Protein MET1, chloroplastic (MET1) in Arabidopsis thaliana

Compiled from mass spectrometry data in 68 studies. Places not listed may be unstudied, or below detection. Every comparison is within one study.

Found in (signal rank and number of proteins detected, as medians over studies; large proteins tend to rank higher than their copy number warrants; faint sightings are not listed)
  shoot; no. 320 of 4400 (5 studies, 120 to 540)
  leaf; no. 230 of 2100 (17 studies, middle half 140 to 290)
  whole plant; no. 400 of 4600 (5 studies, 240 to 2000)
  rosette; no. 360 of 2500 (5 studies, 210 to 920)
  seedling; no. 540 of 3900 (20 studies, middle half 430 to 860)
  leaf epidermis (Arabidopsis thaliana with Fusarium graminearum); no. 530 of 3600 (1 study)
  seedling (Arabidopsis thaliana with Actinacidiphila cocklensis); no. 510 of 2400 (1 study)
  leaf epidermis; no. 670 of 3700 (1 study)
  seedling (Arabidopsis thaliana with Actinacidiphila bryophytorum); no. 560 of 2400 (1 study)
  seed; no. 1600 of 4600 (2 studies, 1000 to 2300)
  root; no. 2700 of 7300 (2 studies, 1800 to 3700)
  dry seed; no. 1900 of 2800 (1 study)
  cell suspension culture; no. 2600 of 4800 (1 study)

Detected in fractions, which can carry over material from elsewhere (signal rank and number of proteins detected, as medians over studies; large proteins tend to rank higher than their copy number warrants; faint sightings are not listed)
  leaf, chloroplasts; no. 80 of 1400 (1 study)
  chloroplasts; no. 150 of 2000 (2 studies, 75 to 220)
  leaf, ammonium sulfate fraction; no. 130 of 1300 (1 study)
  shoot, thylakoids; no. 220 of 2600 (1 study)
  leaf, cell wall; no. 240 of 2300 (1 study)
  leaf, membranes; no. 320 of 1500 (1 study)
  leaf apoplast, apoplastic fluid; no. 340 of 1400 (2 studies, 220 to 460)
  leaf, thylakoid membranes; no. 380 of 1500 (2 studies, 270 to 480)
  leaf apoplast, apoplastic fluid (Arabidopsis thaliana with Albugo laibachii); no. 490 of 2000 (1 study)
  seed, monosomes; no. 1800 of 6300 (1 study)

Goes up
  24 h white light vs 0 h (etiolated), in whole seedlings of Arabidopsis thaliana Col-0 grown 3 days in the dark: 3.5x (n=3)
  48 h white light vs 0 h (etiolated), in whole seedlings of Arabidopsis thaliana Col-0 grown 3 days in the dark: 5.2x (n=3)
  72 h white light vs 0 h (etiolated), in whole seedlings of Arabidopsis thaliana Col-0 grown 3 days in the dark: 6.3x (n=3)
  96 h white light vs 0 h (etiolated), in whole seedlings of Arabidopsis thaliana Col-0 grown 3 days in the dark: 7.8x (n=3)
  light-grown vs dark-grown, in Arabidopsis thaliana cell suspension cultures: 3.7x (n=4)
  carbon starvation vs control with carbon, in Arabidopsis thaliana Col-0 plants: 2.2x (n=4)
  carbon starvation vs control with carbon, in atg7 knockout, in Arabidopsis thaliana plants: 1.8x (n=4)
  nitrogen starvation vs control with nitrogen, in atg7 knockout, in Arabidopsis thaliana plants: 2.2x (n=4)

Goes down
  phosphate vs phosphate-starved, in Arabidopsis thaliana suspension cell cultures: 2.9x (n=4)
  imbibed (48 h) vs freshly harvested seeds, polysomal fraction, in seeds of Arabidopsis thaliana accession Col-0: 5.2x (n=3)
  gun1-101 clpc1 double mutant (20 days) vs wild type (11 days), in seedlings of Arabidopsis thaliana Col-0: 1.6x (n=3)
  bpg2 mutant with heterozygous uS10c deletion vs wild type, in 3-day-old Arabidopsis thaliana seedlings: 2.6x (n=3)
  150 mM NaCl for 2 days vs untreated, in Col-0, in seedlings of Arabidopsis thaliana Col-0: 1.5x (n=3)
  lincomycin vs untreated, in Col-0, in 6-day-old Arabidopsis thaliana Col-0 seedlings: 14x (n=3)
  lincomycin vs untreated, in gun1-102 mutant, in 6-day-old Arabidopsis thaliana gun1-102 mutant seedlings: 6.6x (n=3)
  var1-1 mutant vs wild type, under cold stress at 12 °C, in whole Arabidopsis thaliana plants: 7x (n=3)
  proUBQ10::sfGFP-MfnG (OMY-producing) vs wild type, in shoots of 14-day-old Arabidopsis thaliana seedlings grown on MS Gelzan plates: 1.7x (n=3)
  nitrogen starvation vs control with nitrogen, in atg5 knockout, in Arabidopsis thaliana plants: 1.7x (n=4)
  nitrogen starvation vs control with nitrogen, in atg8 nine-gene mutant, in Arabidopsis thaliana plants: 2x (n=4)

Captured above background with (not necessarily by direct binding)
  RGA-TurboID pull-down vs GFP-TurboID control, in streptavidin pull-downs from Arabidopsis thaliana seedlings expressing RGA-TurboID vs streptavidin pull-downs from Arabidopsis thaliana seedlings expressing GFP-TurboID: 2.1x (n=3)